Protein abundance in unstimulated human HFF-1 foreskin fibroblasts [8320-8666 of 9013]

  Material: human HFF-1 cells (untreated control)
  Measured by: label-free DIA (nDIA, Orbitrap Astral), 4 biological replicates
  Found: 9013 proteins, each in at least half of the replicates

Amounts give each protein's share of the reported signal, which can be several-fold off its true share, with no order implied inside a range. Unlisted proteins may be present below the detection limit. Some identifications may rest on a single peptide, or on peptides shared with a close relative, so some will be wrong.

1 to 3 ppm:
gene,protein name
ABCA5,Cholesterol transporter ABCA5
ABI3BP,Target of Nesh-SH3
ACACB,Acetyl-CoA carboxylase 2
ADCY5,Adenylate cyclase type 5
ADGRB2,Adhesion G protein-coupled receptor B2
ADHFE1,"Hydroxyacid-oxoacid transhydrogenase, mitochondrial"
AKIRIN2,Akirin-2
ALKBH1,Nucleic acid dioxygenase ALKBH1
ALPK1,Alpha-protein kinase 1
ANKRA2,Ankyrin repeat family A protein 2
ANKS6,Ankyrin repeat and SAM domain-containing protein 6
ANO3,Anoctamin-3
ANO4,Anoctamin-4
AP5B1,AP-5 complex subunit beta-1
AREL1,Apoptosis-resistant E3 ubiquitin protein ligase 1
ARHGAP39,Rho GTPase-activating protein 39
ARL14EP,ARL14 effector protein
ATF6,Cyclic AMP-dependent transcription factor ATF-6 alpha
ATG10,Ubiquitin-like-conjugating enzyme ATG10
ATG4C,Cysteine protease ATG4C
ATP10D,Phospholipid-transporting ATPase VD
B3GNTL1,Queuosine-tRNA galactosyltransferase
BANP,Protein BANP
BCAS4,Breast carcinoma-amplified sequence 4
BDNF,Neurotrophic factor BDNF precursor form
BGN,Biglycan
BMI1,Polycomb complex protein BMI-1
BMPR1A,Bone morphogenetic protein receptor type-1A
BOC,Brother of CDO
BTBD8,BTB/POZ domain-containing protein 8
C15orf39,Uncharacterized protein C15orf39
C9orf40,Uncharacterized protein C9orf40
CAMKK1,Calcium/calmodulin-dependent protein kinase kinase 1
CARD6,Caspase recruitment domain-containing protein 6
CARD8,Caspase recruitment domain-containing protein 8
CASP2,Caspase-2
CASP9,Caspase-9
CBARP,Voltage-dependent calcium channel beta subunit-associated regulatory protein
CCDC57,Coiled-coil domain-containing protein 57
CCDC8,Coiled-coil domain-containing protein 8
CCNT2,Cyclin-T2
CD164,Sialomucin core protein 24
CD200,OX-2 membrane glycoprotein
CDK2AP1,Cyclin-dependent kinase 2-associated protein 1
CDNF,Cerebral dopamine neurotrophic factor
CENPI,Centromere protein I
CENPN,Centromere protein N
CEP104,Centrosomal protein of 104 kDa
CEP63,Centrosomal protein of 63 kDa
CEP68,Centrosomal protein of 68 kDa
CEP89,Centrosomal protein of 89 kDa
CHAC2,Glutathione-specific gamma-glutamylcyclotransferase 2
CHAF1B,Chromatin assembly factor 1 subunit B
CHCHD10,"Coiled-coil-helix-coiled-coil-helix domain-containing protein 10, mitochondrial"
CHST3,Carbohydrate sulfotransferase 3
CNNM2,Metal transporter CNNM2
COL14A1,Collagen alpha-1(XIV) chain
COP1,E3 ubiquitin-protein ligase COP1
CORO2A,Coronin-2A
CRACD,Capping protein-inhibiting regulator of actin dynamics
CRISPLD2,Cysteine-rich secretory protein LCCL domain-containing 2
CSMD2,CUB and sushi domain-containing protein 2
CTSF,Cathepsin F
CYB561D1,Probable transmembrane reductase CYB561D1
CYS1,Cystin-1
DCD,Dermcidin
DCDC1,Doublecortin domain-containing protein 1
DENND2D,DENN domain-containing protein 2D
DET1,DET1 homolog
DHX58,ATP-dependent RNA helicase DHX58
DNAH10,Dynein axonemal heavy chain 10
DNAJC15,DnaJ homolog subfamily C member 15
DNAL4,Dynein axonemal light chain 4
DTX2,Probable E3 ubiquitin-protein ligase DTX2
E4F1,Transcription factor E4F1
EEIG1,Early estrogen-induced gene 1 protein
EFS,Embryonal Fyn-associated substrate
EGFL6,Epidermal growth factor-like protein 6
ELK1,ETS domain-containing protein Elk-1
EMX2,Homeobox protein EMX2
ENPP2,Autotaxin
ENPP5,Ectonucleotide pyrophosphatase/phosphodiesterase family member 5
EPHX4,Epoxide hydrolase 4
EPM2A,"Laforin, isoform 9"
ERCC8,DNA excision repair protein ERCC-8
EVC2,Limbin
FAM111A,Serine protease FAM111A
FAM174A,Membrane protein FAM174A
FAM20A,Pseudokinase FAM20A
FAM234B,Protein FAM234B
FAM3A,Protein FAM3A
FASTKD1,"FAST kinase domain-containing protein 1, mitochondrial"
FBXL17,F-box/LRR-repeat protein 17
FBXO44,F-box only protein 44
FBXO6,F-box only protein 6
FNIP1,Folliculin-interacting protein 1
FOXC1,Forkhead box protein C1
FOXJ2,Forkhead box protein J2
FUNDC1,FUN14 domain-containing protein 1
FUOM,Fucose mutarotase
FUT4,"Alpha-(1,3)-fucosyltransferase 4"
GABPB2,GA-binding protein subunit beta-2
GINS2,DNA replication complex GINS protein PSF2
GJC1,Gap junction gamma-1 protein
GMFG,Glia maturation factor gamma
GOLGA7B,Golgin subfamily A member 7B
GPATCH2,G patch domain-containing protein 2
GPBP1,Vasculin
GPR155,Lysosomal cholesterol signaling protein
GRAMD1C,Protein Aster-C
GRIA1,Glutamate receptor 1
GRIA4,Glutamate receptor 4
GSTA5,Glutathione S-transferase A5
GTPBP3,"5-taurinomethyluridine-[tRNA] synthase subunit GTPB3, mitochondrial"
GUCD1,Protein GUCD1
GUCY1B1,Guanylate cyclase soluble subunit beta-1
GYG2,Glycogenin-2
GZF1,GDNF-inducible zinc finger protein 1
HAUS7,HAUS augmin-like complex subunit 7
HBP1,HMG box-containing protein 1
HEXD,Hexosaminidase D
HEXIM2,Protein HEXIM2
HGD,"Homogentisate 1,2-dioxygenase"
HIGD2A,"HIG1 domain family member 2A, mitochondrial"
HMGCR,3-hydroxy-3-methylglutaryl-coenzyme A reductase
HMGN3,High mobility group nucleosome-binding domain-containing protein 3
HPSE,Heparanase
HVCN1,Voltage-gated hydrogen channel 1
ICAM5,Intercellular adhesion molecule 5
IGSF21,Immunoglobulin superfamily member 21
IL1R1,Interleukin-1 receptor type 1
INO80B,INO80 complex subunit B
IRAK3,Interleukin-1 receptor-associated kinase 3
IRF2,Interferon regulatory factor 2
IRF6,Interferon regulatory factor 6
JAK3,Tyrosine-protein kinase JAK3
JMJD7,Bifunctional peptidase and (3S)-lysyl hydroxylase JMJD7
KANSL1,KAT8 regulatory NSL complex subunit 1
KANSL2,KAT8 regulatory NSL complex subunit 2
KAT2B,Histone acetyltransferase KAT2B
KCNN2,Small conductance calcium-activated potassium channel protein 2
KIAA0232,Uncharacterized protein KIAA0232
KIF15,Kinesin-like protein KIF15
KIF26B,Kinesin-like protein KIF26B
KIRREL3,Kin of IRRE-like protein 3
KLF12,Krueppel-like factor 12
KLF13,Krueppel-like factor 13
KLHL12,Kelch-like protein 12
KLHL29,Kelch-like protein 29
LCA5,Lebercilin
LEPROT,Leptin receptor gene-related protein
LIN7B,Protein lin-7 homolog B
LIPE,Hormone-sensitive lipase
LMTK2,Serine/threonine-protein kinase LMTK2
LRIG3,Leucine-rich repeats and immunoglobulin-like domains protein 3
LRP11,Low-density lipoprotein receptor-related protein 11
LRP6,Low-density lipoprotein receptor-related protein 6
LRRK2,Leucine-rich repeat serine/threonine-protein kinase 2
LTBR,Tumor necrosis factor receptor superfamily member 3
LURAP1L,Leucine rich adaptor protein 1-like
MAP3K11,Mitogen-activated protein kinase kinase kinase 11
MAP6,Microtubule-associated protein 6
MAPK11,Mitogen-activated protein kinase 11
METTL21A,Protein N-lysine methyltransferase METTL21A
METTL25,Probable methyltransferase-like protein 25
MEX3C,RNA-binding E3 ubiquitin-protein ligase MEX3C
MIGA1,Mitoguardin 1
MINDY1,Ubiquitin carboxyl-terminal hydrolase MINDY-1
MIS12,Protein MIS12 homolog
MNT,Max-binding protein MNT
MOSPD1,Motile sperm domain-containing protein 1
MPLKIP,M-phase-specific PLK1-interacting protein
MTFR1,Mitochondrial fission regulator 1
MTO1,"5-taurinomethyluridine-[tRNA] synthase subunit MTO1, mitochondrial"
MVB12B,Multivesicular body subunit 12B
MYORG,Myogenesis-regulating glycosidase
N4BP2,NEDD4-binding protein 2
NAGPA,N-acetylglucosamine-1-phosphodiester alpha-N-acetylglucosaminidase
NAT9,Alpha/beta-tubulin-N-acetyltransferase 9
NCAPD3,Condensin-2 complex subunit D3
NCBP2AS2,Protein NCBP2AS2
NEMP2,Nuclear envelope integral membrane protein 2
NHSL2,NHS-like protein 2
NLGN1,Neuroligin-1
NLGN2,Neuroligin-2
NLRP1,"NACHT, LRR and PYD domains-containing protein 1"
NOS1AP,Carboxyl-terminal PDZ ligand of neuronal nitric oxide synthase protein
NPRL2,GATOR1 complex protein NPRL2
NR1D2,Nuclear receptor subfamily 1 group D member 2
NTAQ1,Protein N-terminal glutamine amidohydrolase
ODF2,Outer dense fiber protein 2
OLFML2A,Olfactomedin-like protein 2A
ORMDL2,ORM1-like protein 2
OTUD5,OTU domain-containing protein 5
P2RX7,P2X purinoceptor 7
PAN2,PAN2-PAN3 deadenylation complex catalytic subunit PAN2
PAQR7,Membrane progestin receptor alpha
PARP2,Poly [ADP-ribose] polymerase 2
PASK,PAS domain-containing serine/threonine-protein kinase
PCBP4,Poly(rC)-binding protein 4
PCDH9,Protocadherin-9
PCDHGA6,Protocadherin gamma-A6
PDCD7,Programmed cell death protein 7
PDE1C,"Dual specificity calcium/calmodulin-dependent 3',5'-cyclic nucleotide phosphodiesterase 1C"
PDE8A,"High affinity cAMP-specific and IBMX-insensitive 3',5'-cyclic phosphodiesterase 8A"
PDK4,"[Pyruvate dehydrogenase (acetyl-transferring)] kinase isozyme 4, mitochondrial"
PEX26,Peroxisome assembly protein 26
PGAP6,Post-GPI attachment to proteins factor 6
PIAS1,E3 SUMO-protein ligase PIAS1
PIGH,Phosphatidylinositol N-acetylglucosaminyltransferase subunit H
PJA1,E3 ubiquitin-protein ligase Praja-1
PLA2G6,85/88 kDa calcium-independent phospholipase A2
PLCD4,"1-phosphatidylinositol 4,5-bisphosphate phosphodiesterase delta-4"
PLEKHA3,Pleckstrin homology domain-containing family A member 3
PLEKHA8,Pleckstrin homology domain-containing family A member 8
PLEKHG5,Pleckstrin homology domain-containing family G member 5
PLPPR4,Phospholipid phosphatase-related protein type 4
PMS2P11,Putative postmeiotic segregation increased 2-like protein 11
POLA2,DNA polymerase alpha subunit B
POLL,DNA polymerase lambda
PPP1R3C,Protein phosphatase 1 regulatory subunit 3C
PRICKLE2,Prickle-like protein 2
PRKRIP1,PRKR-interacting protein 1
PRR16,Protein Largen
PSG1,Pregnancy-specific beta-1-glycoprotein 1
R3HDM4,R3H domain-containing protein 4
RAB40C,Ras-related protein Rab-40C
RC3H2,Roquin-2
RCE1,CAAX prenyl protease 2
REEP2,Receptor expression-enhancing protein 2
RFTN2,Raftlin-2
RFX2,DNA-binding protein RFX2
RGN,Regucalcin
RHOF,Rho-related GTP-binding protein RhoF
RHOQ,Rho-related GTP-binding protein RhoQ
RHPN2,Rhophilin-2
RNF141,RING finger protein 141
RNF166,E3 ubiquitin-protein ligase RNF166
RNF41,E3 ubiquitin-protein ligase NRDP1
RPGRIP1L,Protein fantom
RRP36,Ribosomal RNA processing protein 36 homolog
RUNDC1,RUN domain-containing protein 1
RUSC1,AP-4 complex accessory subunit RUSC1
SALL1,Sal-like protein 1
SAMTOR,S-adenosylmethionine sensor upstream of mTORC1
SATB2,DNA-binding protein SATB2
SCN2A,Sodium channel protein type 2 subunit alpha
SCN9A,Sodium channel protein type 9 subunit alpha
SDCCAG8,Serologically defined colon cancer antigen 8
SECISBP2,Selenocysteine insertion sequence-binding protein 2
SEPTIN1,Septin-1
SETDB2,Histone-lysine N-methyltransferase SETDB2
SFXN5,Sideroflexin-5
SGSM3,Small G protein signaling modulator 3
SH3RF3,E3 ubiquitin-protein ligase SH3RF3
SLC11A2,Natural resistance-associated macrophage protein 2
SLC18B1,MFS-type transporter SLC18B1
SLC25A21,Mitochondrial 2-oxodicarboxylate carrier
SLC25A26,Mitochondrial S-adenosylmethionine carrier protein
SLC25A28,Mitoferrin-2
SLC2A8,"Solute carrier family 2, facilitated glucose transporter member 8"
SLC30A4,Probable proton-coupled zinc antiporter SLC30A4
SLC35E2B,Solute carrier family 35 member E2B
SLC39A13,Zinc transporter ZIP13
SLC4A8,Electroneutral sodium bicarbonate exchanger 1
SMAGP,Small cell adhesion glycoprotein
SMIM13,Small integral membrane protein 13
SNED1,"Sushi, nidogen and EGF-like domain-containing protein 1"
SNRK,SNF-related serine/threonine-protein kinase
SORCS2,VPS10 domain-containing receptor SorCS2
SP2,Transcription factor Sp2
SPHK1,Sphingosine kinase 1
ST3GAL2,"CMP-N-acetylneuraminate-beta-galactosamide-alpha-2,3-sialyltransferase 2"
STARD3,StAR-related lipid transfer protein 3
STRADB,STE20-related kinase adapter protein beta
SYDE2,Rho GTPase-activating protein SYDE2
SYNPO2L,Synaptopodin 2-like protein
TAB3,TGF-beta-activated kinase 1 and MAP3K7-binding protein 3
TADA2B,Transcriptional adapter 2-beta
TAF5L,TAF5-like RNA polymerase II p300/CBP-associated factor-associated factor 65 kDa subunit 5L
TBC1D14,TBC1 domain family member 14
TBC1D16,TBC1 domain family member 16
TBC1D8,TBC1 domain family member 8
TBX18,T-box transcription factor TBX18
TCEAL7,Transcription elongation factor A protein-like 7
TEC,Tyrosine-protein kinase Tec
TGIF1,Homeobox protein TGIF1
TICAM1,TIR domain-containing adapter molecule 1
TLCD2,TLC domain-containing protein 2
TMEM101,Transmembrane protein 101
TMEM120B,Transmembrane protein 120B
TMEM200A,Transmembrane protein 200A
TMEM35B,Transmembrane protein 35B
TMEM39A,Transmembrane protein 39A
TMEM39B,Transmembrane protein 39B
TMEM94,Transmembrane protein 94
TMEM9B,Transmembrane protein 9B
TNFAIP1,BTB/POZ domain-containing adapter for CUL3-mediated RhoA degradation protein 2
TNFRSF10D,Tumor necrosis factor receptor superfamily member 10D
TOP3A,DNA topoisomerase 3-alpha
TRAF5,TNF receptor-associated factor 5
TRAPPC14,Trafficking protein particle complex subunit 14
TSHZ1,Teashirt homolog 1
TSHZ3,Teashirt homolog 3
TSKU,Tsukushi
TTC31,Tetratricopeptide repeat protein 31
TTC33,Tetratricopeptide repeat protein 33
TTF1,Transcription termination factor 1
TUB,Tubby protein homolog
UBN2,Ubinuclein-2
UBXN2A,UBX domain-containing protein 2A
UBXN2B,UBX domain-containing protein 2B
UNC50,Protein unc-50 homolog
UNC5B,Netrin receptor UNC5B
USP35,Ubiquitin carboxyl-terminal hydrolase 35
USP38,Ubiquitin carboxyl-terminal hydrolase 38
USP9Y,Ubiquitin carboxyl-terminal hydrolase 9Y
VCPKMT,Protein N-lysine methyltransferase METTL21D
VEGFC,Vascular endothelial growth factor C
VGLL4,Transcription cofactor vestigial-like protein 4
VWA1,von Willebrand factor A domain-containing protein 1
WBP1L,WW domain binding protein 1-like
WDR25,WD repeat-containing protein 25
WDR83OS,PAT complex subunit Asterix
WDR89,WD repeat-containing protein 89
WHR1,Winged helix repair factor 1
WRAP73,WD repeat-containing protein WRAP73
WWOX,WW domain-containing oxidoreductase
YJU2B,Probable splicing factor YJU2B
ZBTB21,Zinc finger and BTB domain-containing protein 21
ZBTB45,Zinc finger and BTB domain-containing protein 45
ZC3H12A,Endoribonuclease ZC3H12A
ZC3H12C,Probable ribonuclease ZC3H12C
ZFYVE28,Lateral signaling target protein 2 homolog
ZNF131,Zinc finger protein 131
ZNF280D,Zinc finger protein 280D
ZNF385A,Zinc finger protein 385A
ZNF503,Zinc finger protein 503
ZNF511,Zinc finger protein 511
ZNF524,Zinc finger protein 524
ZNF655,Zinc finger protein 655
ZNF791,Zinc finger protein 791
ZNF8,Zinc finger protein 8
ZNF827,Zinc finger protein 827
ZNF93,Zinc finger protein 93
ZNHIT6,Box C/D snoRNA protein 1
ZNRF1,E3 ubiquitin-protein ligase ZNRF1